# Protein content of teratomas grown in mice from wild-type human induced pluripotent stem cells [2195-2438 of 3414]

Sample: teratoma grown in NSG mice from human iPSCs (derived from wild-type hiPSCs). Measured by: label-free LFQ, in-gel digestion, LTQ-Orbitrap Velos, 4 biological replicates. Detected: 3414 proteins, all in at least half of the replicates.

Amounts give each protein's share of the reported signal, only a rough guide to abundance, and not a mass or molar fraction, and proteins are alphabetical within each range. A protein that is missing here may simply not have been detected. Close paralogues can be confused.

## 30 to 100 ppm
ABHD5; ABI2; ACAD8; ACADS; ACBD3; ADA; AFDN; AK4.
AKT1; ALDH1A2; AP3S1; APPL1; AQP1; AQR; ARFGAP1; ARFGAP3.
ARHGEF2; ARHGEF7; ARL8B; ARMC6; ARSB; ASMTL; ASS1; ATL3.
ATP13A1; BAG5; BCAM; BCAP31; BCL2; CALD1; CAMK1; CAMK1D.
CCDC22; CCNY; CD2BP2; CD44; CDC73; CDK11B/CDK11A; CETN2; CFDP1.
CHCHD4; CHMP1A; CHMP1B; CHMP6; CHORDC1; CIAO1; CLTA; CNOT11.
COA6; COPS7A; CPSF2; CRAT; CRNKL1; CRYM; CSDE1; CSNK1A1.
CSRP1; CTCF; CUL1; CUL4A; CUL5; CUL7; DDI2; DDRGK1.
DHCR7; DLGAP4; DMD; DNAJC13; DNM1; DPT; DRAP1; DYNC1LI2.
ECHDC1; EDC4; EFNB1; ELMO2; EMC3; EMILIN3; EPB41; EPB41L3.
EPHX2; EXOC2; FAM107B; FKBP8; FLII; FTSJ3; GABPA; GALNT2.
GAR1; GATC; GBE1; GINS2; GINS3; GMPPA; GNL1; GNS.
GOLGA2; GSTZ1; GTF2B; GTF2F2; HDGFL2; HDHD3; HK2; HMGA1.
HSD17B8; HSDL2; HSPA12B; IAH1; IDH3G; INTS3; IRF2BP2; ISLR.
ISY1; ITGA6; KIF2A; KRT6C; LAMA1; LAMB2; LGALSL; LMAN2L.
LTBP4; MAK16; MAP1A; MAP2K2; MAPK14; MATN2; MCRIP1; MED20.
MEIS1/MEIS2; MMAB; MPI; MRPL11; MRPL15; MRPL32; MRPL49; MRPS21.
MRPS33; MRPS35; MRPS6; MTA2; MTDH; MTX1; MYCBP; MYH1.
MYO18A; MYO6; NAA10; NAA15; NAXD; NCK2; NDRG1; NDUFAB1.
NDUFAF4; NDUFB7; NFU1; NFYB; NKIRAS2; NSF; NUDT2; NUP107.
NUP153; NUP210; NUP85; NUP98; OCIAD1; OCIAD2; OGA; OSBP.
OSBPL8; OXR1; P3H4; PALLD; PBRM1; PBX3; PEX11B; PFKP.
PGAM5; PGM3; PHYHD1; PIH1D1; PIP4K2B; PLIN2; PMPCA; POGLUT3.
POGZ; POLDIP2; POLDIP3; PPP1R8; PPP4R3A; PREB; PRPF31; PRPF38A.
PRPF6; PRXL2B; PTGFRN; PTPN1; PUS1; PYCR2; RAB27A; RBPMS.
RECQL; RFC1; RIC8A; RMDN1; RNASEH2A; RUFY3; SART1; SCAMP1.
SCOC; SCRIB; SCYL1; SEPTIN5; SHMT1; SIN3A; SKIC2; SMARCA2.
SNRNP40; SNX1; SON; SSNA1; STK39; SUPT6H; TACO1; TCEAL4.
THOP1; TIAL1; TIMM10; TJP1; TMEM214; TPRKB; TRIM33; TTC5.
TXNL4A; UBE4A; UBL4A; UBL5; UBXN4; UNC119B; UNC45A; WASHC4.
WASHC5; ZNF428; ZNF512; ZNF638.